# Amino acid transporter (AGC1), Candida albicans

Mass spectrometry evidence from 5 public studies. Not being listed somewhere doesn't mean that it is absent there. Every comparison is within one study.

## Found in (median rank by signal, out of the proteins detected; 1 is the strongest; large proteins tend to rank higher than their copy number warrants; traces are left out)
* cultured cells; no. 1100 of 3600 (3 studies, 940 to 1400)
* bone marrow-derived macrophages (Mus musculus with Candida albicans); no. 2400 of 9300 (1 study)

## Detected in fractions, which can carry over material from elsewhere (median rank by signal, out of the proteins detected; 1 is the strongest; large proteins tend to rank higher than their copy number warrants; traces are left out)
* cultured cells, mitochondria; no. 98 of 2000 (1 study)